PADG_00171 L-lactate dehydrogenase (cytochrome) in Paracoccidioides brasiliensis

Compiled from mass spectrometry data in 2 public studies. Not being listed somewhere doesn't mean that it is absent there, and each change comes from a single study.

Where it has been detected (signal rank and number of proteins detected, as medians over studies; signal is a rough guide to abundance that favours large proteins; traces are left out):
• cultured cells [no. 300 of 1800 (1 study)]
• yeast cells [no. 350 of 1200 (1 study)]

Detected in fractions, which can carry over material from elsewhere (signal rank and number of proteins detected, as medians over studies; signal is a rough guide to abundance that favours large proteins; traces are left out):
• cultured cells, extracellular vesicles [no. 170 of 660 (1 study)]